Cerebrospinal fluid of A30P alpha-synuclein transgenic versus wild-type mice at 18 months

At 18 months, mice expressing human A30P-mutant alpha-synuclein under the Thy1 promoter have alpha-synuclein aggregates, neurodegeneration and motor deficits, modelling Parkinson's disease. Their cerebrospinal fluid was compared with that of age-matched wild-type mice by label-free mass spectrometry. Microglia respond to such damage by shifting to disease-associated states marked by proteins such as Trem2, Gpnmb and cathepsins.

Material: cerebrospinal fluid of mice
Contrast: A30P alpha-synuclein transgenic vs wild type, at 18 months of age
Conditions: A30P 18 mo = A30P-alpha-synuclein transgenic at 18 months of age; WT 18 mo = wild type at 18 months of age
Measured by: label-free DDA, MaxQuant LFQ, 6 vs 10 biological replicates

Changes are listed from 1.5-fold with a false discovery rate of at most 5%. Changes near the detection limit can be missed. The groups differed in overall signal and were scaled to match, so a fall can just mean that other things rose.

Of 684 proteins tested, 91 were higher and 48 lower in “A30P 18 mo” than in “WT 18 mo”.

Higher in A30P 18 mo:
symbol,protein,fold,replicates agreeing
Nefm,Neurofilament medium polypeptide,1000x,6/6
Nefh,Neurofilament heavy polypeptide,50x,6/6
Lcn2,Neutrophil gelatinase-associated lipocalin,21x,6/6
Lyz1,Lysozyme C-1,20x,6/6
Serpina3n,Serine protease inhibitor A3N,14x,6/6
Ywhag,14-3-3 protein gamma,8.8x,6/6
Trem2,Triggering receptor expressed on myeloid cells 2,8.8x,6/6
Syn1,Synapsin-1,8.7x,5/5
Map1a,Microtubule-associated protein 1A,8.4x,6/6
Eno2,Gamma-enolase,7.9x,6/6
Lyz2,Lysozyme C-2,6.8x,5/6
Gdi1,Rab GDP dissociation inhibitor alpha,6.7x,6/6
Pgam1,Phosphoglycerate mutase 1,5.4x,6/6
Hsp90aa1,Heat shock protein HSP 90-alpha,4.8x,6/6
Apod,Apolipoprotein D,4.5x,6/6
Ctsb,Cathepsin B,4.2x,6/6
Ctsd,Cathepsin D,4.2x,6/6
Pfn2,Profilin-2,4.2x,5/5
Cd5l,CD5 antigen-like,4.2x,6/6
Apoe,Apolipoprotein E,4.1x,6/6
Grn,Progranulin,3.9x,6/6
C4b,Complement C4-B,3.7x,6/6
Aldoc,Fructose-bisphosphate aldolase C,3.6x,6/6
Cotl1,Coactosin-like protein,3.5x,6/6
A2m,Alpha-2-macroglobulin-P,3.3x,6/6
Cd14,Monocyte differentiation antigen CD14,3x,6/6
Cspg4,Chondroitin sulfate proteoglycan 4,2.9x,6/6
Fabp5,Fatty acid-binding protein 5,2.9x,6/6
Cd44,CD44 antigen,2.9x,5/5
Cd109,CD109 antigen,2.9x,5/5
C1qa,Complement C1q subcomponent subunit A,2.8x,6/6
Ly86,Lymphocyte antigen 86,2.7x,6/6
Ldhb,L-lactate dehydrogenase B chain,2.7x,6/6
Prcp,Lysosomal Pro-X carboxypeptidase,2.7x,6/6
C1qb,Complement C1q subcomponent subunit B,2.6x,6/6
Cxcl16,C-X-C motif chemokine 16,2.6x,6/6
C3,Complement C3,2.6x,6/6
B2m,Beta-2-microglobulin,2.6x,6/6
Cpd,Carboxypeptidase D,2.5x,5/5
Chi3l1,Chitinase-3-like protein 1,2.5x,6/6
P01843,Ig lambda-1 chain C region,2.4x,6/6
Colec12,Collectin-12,2.4x,6/6
Lag3,Lymphocyte activation gene 3 protein,2.3x,6/6
Olfml3,Olfactomedin-like protein 3,2.3x,6/6
Pla2g7,Platelet-activating factor acetylhydrolase,2.3x,6/6
Vcam1,Vascular cell adhesion protein 1,2.3x,6/6
Ctsz,Cathepsin Z,2.2x,6/6
Ctsa,Lysosomal protective protein,2.2x,6/6
Tgfbi,Transforming growth factor-beta-induced protein ig-h3,2.2x,6/6
Ywhaz,14-3-3 protein zeta/delta,2.2x,6/6
Atp6v1b2,"V-type proton ATPase subunit B, brain isoform",2.1x,6/6
Pkm,Pyruvate kinase PKM,2x,6/6
Hspg2,Basement membrane-specific heparan sulfate proteoglycan core protein,2x,6/6
Csf1r,Macrophage colony-stimulating factor 1 receptor,2x,6/6
Mmp2,72 kDa type IV collagenase,2x,6/6
Nid2,Nidogen-2,2x,6/6
Pld3,5'-3' exonuclease PLD3,2x,6/6
Otub1,Ubiquitin thioesterase OTUB1,1.9x,5/5
Tcn2,Transcobalamin-2,1.9x,6/6
Lbp,Lipopolysaccharide-binding protein,1.9x,6/6
Clu,Clusterin,1.9x,6/6
Calm1,Calmodulin,1.9x,6/6
Pros1,Vitamin K-dependent protein S,1.9x,6/6
Serping1,Plasma protease C1 inhibitor,1.9x,6/6
Pcyox1,Prenylcysteine oxidase 1,1.8x,4/4
Dag1,Dystroglycan 1,1.8x,6/6
Omd,Osteomodulin,1.8x,2/2
Efemp2,EGF-containing fibulin-like extracellular matrix protein 2,1.8x,6/6
Lcat,Phosphatidylcholine-sterol acyltransferase,1.7x,5/5
C1ra/C1rb,Complement C1r-A subcomponent,1.7x,6/6
Agt,Angiotensinogen,1.7x,6/6
Sdf4,45 kDa calcium-binding protein,1.7x,6/6
Lum,Lumican,1.7x,6/6
Ecm1,Extracellular matrix protein 1,1.7x,6/6
Lman2,Vesicular integral-membrane protein VIP36,1.7x,6/6
Fam20c,Extracellular serine/threonine protein kinase FAM20C,1.7x,5/6
Prg4,Proteoglycan 4,1.7x,6/6
Spp1,Osteopontin,1.7x,6/6
Ifnar2,Interferon alpha/beta receptor 2,1.6x,6/6
Basp1,Brain acid soluble protein 1,1.6x,5/6
Plxdc2,Plexin domain-containing protein 2,1.6x,6/6
Rnaset2,Ribonuclease T2,1.6x,6/6
Mgp,Matrix Gla protein,1.6x,6/6
Ctla2a,Protein CTLA-2-alpha,1.5x,6/6
Man2b1,Lysosomal alpha-mannosidase,1.5x,6/6
Ctss,Cathepsin S,1.5x,6/6

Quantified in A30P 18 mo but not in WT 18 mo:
symbol,name,replicates detected
SNCA,Alpha-synuclein,6/6
Nefl,Neurofilament light polypeptide,6/6
Map1b,Microtubule-associated protein 1B,6/6
Gpnmb,Transmembrane glycoprotein NMB,6/6
Snap25,Synaptosomal-associated protein 25,5/6

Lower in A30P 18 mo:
gene,name,fold,replicates agreeing
Crip1,Cysteine-rich protein 1,3.9x,4/4
Hcrt,Hypocretin neuropeptide precursor,2.4x,6/6
Aco2,"Aconitate hydratase, mitochondrial",2.1x,5/5
Spock3,Testican-3,2x,4/4
Nxph1,Neurexophilin-1,2x,5/5
Gkn3,Gastrokine-3,2x,3/3
Esd,S-formylglutathione hydrolase,1.9x,4/4
Gapdh,Glyceraldehyde-3-phosphate dehydrogenase,1.9x,6/6
Calca,Calcitonin gene-related peptide 1,1.9x,5/5
Npy,Pro-neuropeptide Y,1.9x,4/4
Chgb,Secretogranin-1,1.9x,6/6
Chga,Chromogranin-A,1.9x,6/6
Sema7a,Semaphorin-7A,1.9x,6/6
Frrs1l,DOMON domain-containing protein FRRS1L,1.8x,6/6
Thy1,Thy-1 membrane glycoprotein,1.8x,6/6
Adam22,Disintegrin and metalloproteinase domain-containing protein 22,1.8x,2/2
Pcsk1,Neuroendocrine convertase 1,1.8x,5/5
Edn3,Endothelin-3,1.8x,5/5
Penk,Proenkephalin-A,1.8x,6/6
Ttr,Transthyretin,1.8x,6/6
Adgrl1,Adhesion G protein-coupled receptor L1,1.7x,5/5
Ptprn2,Receptor-type tyrosine-protein phosphatase N2,1.7x,6/6
Sorcs3,VPS10 domain-containing receptor SorCS3,1.7x,5/5
Cntn4,Contactin-4,1.7x,4/4
Nptx1,Neuronal pentraxin-1,1.7x,6/6
Reln,Reelin,1.7x,6/6
Rtn4rl2,Reticulon-4 receptor-like 2,1.7x,4/4
Ecrg4,Augurin,1.6x,6/6
Scn4b,Sodium channel regulatory subunit beta-4,1.6x,3/3
Rnase1,Ribonuclease pancreatic,1.6x,6/6
Bcan,Brevican core protein,1.6x,6/6
Pdyn,Proenkephalin-B,1.6x,6/6
Sorl1,Sortilin-related receptor,1.6x,6/6
Scg2,Secretogranin-2,1.6x,6/6
Tnfrsf21,Tumor necrosis factor receptor superfamily member 21,1.6x,6/6
Pnoc,Prepronociceptin,1.6x,6/6
Fxyd2,Sodium/potassium-transporting ATPase subunit gamma,1.6x,5/5
Lrrc4b,Leucine-rich repeat-containing protein 4B,1.5x,4/4
Npdc1,Neural proliferation differentiation and control protein 1,1.5x,6/6
Cntn6,Contactin-6,1.5x,3/3
Myoc,Myocilin,1.5x,6/6
Scg5,Neuroendocrine protein 7B2,1.5x,6/6
Sema4b,Semaphorin-4B,1.5x,6/6
Enpp2,Autotaxin,1.5x,6/6
Ptprg,Receptor-type tyrosine-protein phosphatase gamma,1.5x,4/4
Negr1,Neuronal growth regulator 1,1.5x,6/6
Clstn3,Calsyntenin-3,1.5x,6/6
Pcsk1n,ProSAAS,1.5x,6/6

Neurofilament light, medium and heavy chains, synaptic and cytosolic neuronal proteins (synapsin-1, SNAP-25, gamma-enolase, 14-3-3 gamma) rise strongly, consistent with axonal and neuronal breakdown. Microglial and inflammatory markers (Trem2, Gpnmb, Cd14, progranulin, lysozymes, cathepsins, Lcn2, Serpina3n) also increase. Neuropeptide and secretory granule proteins such as chromogranins, proenkephalin, neuropeptide Y and hypocretin are modestly lower.